## Glucanase (ZMO1086), Zymomonas mobilis

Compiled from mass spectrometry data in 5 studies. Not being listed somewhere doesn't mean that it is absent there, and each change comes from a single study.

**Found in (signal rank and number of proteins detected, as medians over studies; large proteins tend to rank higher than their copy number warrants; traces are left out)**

* cultured cells: #780 of 1500 (5 studies, 650 to 860)

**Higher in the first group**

* cellobiose-adapted growth vs glucose growth — cell pellets of Zymomonas mobilis ZM4 expressing Caulobacter crescentus glycosyl hydrolase GH3 — 2.2-fold (n=3)
* 6 h vs first sample during ammonium-limited shift to N2 fixation — anaerobic minimal-medium cultures of Zymomonas mobilis ZM4 grown on glucose — 1.5-fold (n=3)

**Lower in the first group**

* sucrose-adapted growth vs glucose growth — extracellular fraction (culture supernatant) of Zymomonas mobilis ZM4 expressing Caulobacter crescentus glycosyl hydrolase GH3 — 3-fold (n=3)